# Glycolithocholic acid sulfate

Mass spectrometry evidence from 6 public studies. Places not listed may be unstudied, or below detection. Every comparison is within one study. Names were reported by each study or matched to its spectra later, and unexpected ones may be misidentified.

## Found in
blood serum (Homo sapiens): 3 studies
blood plasma (Homo sapiens): 3 studies
blood serum (Bos taurus): 1 study
blood serum (Homo sapiens with Plasmodium falciparum): 1 study
feces (Homo sapiens): 1 study